Title: Human A549 lung epithelial cells: ΔS13 versus wild-type IFN-β at matched low dose

Two forms of human IFN-β, produced in HEK293T cells and matched by tag signal, were compared on A549 lung epithelial reporter cells for 24 h at the same low dose. One was the common wild-type protein; the other was ΔS13, a natural variant lacking one N-terminal serine that binds the IFNAR1/IFNAR2 receptor with higher affinity.

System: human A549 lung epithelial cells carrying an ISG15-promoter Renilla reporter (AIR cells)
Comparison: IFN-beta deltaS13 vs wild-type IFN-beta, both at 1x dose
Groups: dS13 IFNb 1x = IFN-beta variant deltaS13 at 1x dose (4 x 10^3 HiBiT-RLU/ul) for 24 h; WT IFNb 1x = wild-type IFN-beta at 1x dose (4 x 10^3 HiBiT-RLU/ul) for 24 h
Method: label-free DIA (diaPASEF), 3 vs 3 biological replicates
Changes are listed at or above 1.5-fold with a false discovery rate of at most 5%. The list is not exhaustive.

Of 7950 proteins tested, 63 were higher and none lower in “dS13 IFNb 1x” than in “WT IFNb 1x”.

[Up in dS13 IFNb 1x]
OAS2 (2'-5'-oligoadenylate synthase 2) [P29728]: 10×, q=0.001; TRIM22 (E3 ubiquitin-protein ligase TRIM22) [Q8IYM9]: 7.9×, q=0.0005; IFIT2 (Interferon-induced protein with tetratricopeptide repeats 2) [P09913]: 6.8×, q=0.0003; UBA7 (Ubiquitin-like modifier-activating enzyme 7) [P41226]: 6.2×, q=0.0003; IFIT3 (Interferon-induced protein with tetratricopeptide repeats 3) [O14879]: 6.1×, q=0.0005; IFI44 (Interferon-induced protein 44) [Q8TCB0]: 5.9×, q=0.005; IFIT1 (Antiviral innate immune response effector IFIT1) [P09914]: 5.6×, q=0.0004; OASL (2'-5'-oligoadenylate synthase-like protein) [Q15646]: 5.1×, q=0.0003; CMPK2 (UMP-CMP kinase 2, mitochondrial) [Q5EBM0]: 5.1×, q=0.0004; ISG20 (Interferon-stimulated gene 20 kDa protein) [Q96AZ6]: 4.5×, q=0.0004; PARP10 (Protein mono-ADP-ribosyltransferase PARP10) [Q53GL7]: 3.8×, q=0.0005; PIK3AP1 (Phosphoinositide 3-kinase adapter protein 1) [Q6ZUJ8]: 3.8×, q=0.003; UBE2L6 (Ubiquitin/ISG15-conjugating enzyme E2 L6) [O14933]: 3.7×, q=0.0005; HLA-F (HLA class I histocompatibility antigen, alpha chain F) [P30511]: 3.6×, q=0.002; USP18 (Ubl carboxyl-terminal hydrolase 18) [Q9UMW8]: 3.6×, q=0.0008; MX1 (Interferon-induced GTP-binding protein Mx1) [P20591]: 3.6×, q=0.0004; ISG15 (Ubiquitin-like protein ISG15) [P05161]: 3.2×, q=0.003; PSMB10 (Proteasome subunit beta type-10) [P40306]: 3×, q=0.004; HLA-C (HLA class I histocompatibility antigen, C alpha chain) [P10321]: 2.9×, q=0.0004; PSMB9 (Proteasome subunit beta type-9) [P28065]: 2.9×, q=0.0003; TRANK1 (TPR and ankyrin repeat-containing protein 1) [O15050]: 2.8×, q=0.01; IFI16 (Gamma-interferon-inducible protein 16) [Q16666]: 2.8×, q=0.04.
IFIH1 (Interferon-induced helicase C domain-containing protein 1) [Q9BYX4]: 2.7×, q=0.006; HERC5 (E3 ISG15--protein ligase HERC5) [Q9UII4]: 2.6×, q=0.002; RIGI (Antiviral innate immune response receptor RIG-I) [O95786]: 2.5×, q=0.001; DDX60L (Probable ATP-dependent RNA helicase DDX60-like) [Q5H9U9]: 2.3×, q=0.003; PSMB8 (Proteasome subunit beta type-8) [P28062]: 2.3×, q=0.0005; PML (Protein PML) [P29590]: 2.2×, q=0.002; SAMHD1 (Deoxynucleoside triphosphate triphosphohydrolase SAMHD1) [Q9Y3Z3]: 2.2×, q=0.0004; STAT2 (Signal transducer and activator of transcription 2) [P52630]: 2.2×, q=0.001; HELZ2 (3'-5' exoribonuclease HELZ2) [Q9BYK8]: 2.2×, q=0.004; NT5C3A (Cytosolic 5'-nucleotidase 3A) [Q9H0P0]: 2.2×, q=0.0005; TAP1 (Antigen peptide transporter 1) [Q03518]: 2.1×, q=0.003; SHFL (Shiftless antiviral inhibitor of ribosomal frameshifting protein) [Q9NUL5]: 2.1×, q=0.001; SAMD9 (Sterile alpha motif domain-containing protein 9) [Q5K651]: 2.1×, q=0.02; TAP2 (Antigen peptide transporter 2) [Q03519]: 2.1×, q=0.001; TYMP (Thymidine phosphorylase) [P19971]: 2×, q=0.003; TGM2 (Protein-glutamine gamma-glutamyltransferase 2) [P21980]: 2×, q=0.0005; TRIM21 (E3 ubiquitin-protein ligase TRIM21) [P19474]: 2×, q=0.002; C1R (Complement C1r subcomponent) [P00736]: 2×, q=0.03; SP110 (Sp110 nuclear body protein) [Q9HB58]: 1.9×, q=0.04; TAPBPL (Tapasin-related protein) [Q9BX59]: 1.9×, q=0.02; OAS1 (2'-5'-oligoadenylate synthase 1) [P00973]: 1.9×, q=0.001; DDX60 (Probable ATP-dependent RNA helicase DDX60) [Q8IY21]: 1.8×, q=0.003.
TRIM14 (Tripartite motif-containing protein 14) [Q14142]: 1.8×, q=0.0009; TAPBP (Tapasin) [O15533]: 1.8×, q=0.009; APOBEC3F (DNA dC->dU-editing enzyme APOBEC-3F) [Q8IUX4]: 1.7×, q=0.02; RNF213 (E3 ubiquitin-protein ligase RNF213) [Q63HN8]: 1.7×, q=0.001; PARP9 (Protein mono-ADP-ribosyltransferase PARP9) [Q8IXQ6]: 1.7×, q=0.008; OAS3 (2'-5'-oligoadenylate synthase 3) [Q9Y6K5]: 1.7×, q=0.002; HERC6 (Probable E3 ubiquitin-protein ligase HERC6) [Q8IVU3]: 1.7×, q=0.004; LAP3 (Cytosol aminopeptidase) [P28838]: 1.6×, q=0.005; TDRD7 (Tudor domain-containing protein 7) [Q8NHU6]: 1.6×, q=0.002; IFI35 (Interferon-induced 35 kDa protein) [P80217]: 1.6×, q=0.006; C1S (Complement C1s subcomponent) [P09871]: 1.6×, q=0.02; SP100 (Nuclear autoantigen Sp-100) [P23497]: 1.6×, q=0.01; DTX3L (E3 ubiquitin-protein ligase DTX3L) [Q8TDB6]: 1.6×, q=0.004; PARP14 (Protein mono-ADP-ribosyltransferase PARP14) [Q460N5]: 1.6×, q=0.01; STAT1 (Signal transducer and activator of transcription 1-alpha/beta) [P42224]: 1.6×, q=0.004; LGALS3BP (Galectin-3-binding protein) [Q08380]: 1.6×, q=0.007; PNPT1 (Polyribonucleotide nucleotidyltransferase 1, mitochondrial) [Q8TCS8]: 1.6×, q=0.004; COA6 (Cytochrome c oxidase assembly factor 6 homolog) [Q5JTJ3]: 1.5×, q=0.02; NAPA (Alpha-soluble NSF attachment protein) [P54920]: 1.5×, q=0.03.

All proteins passing the significance threshold are higher with ΔS13, none lower, and nearly all are interferon-stimulated genes, led by OAS2, TRIM22 and the IFIT family. ISG15 and its regulator USP18 are also higher. This pattern indicates a stronger interferon response to ΔS13 at equal dose rather than a qualitatively different program.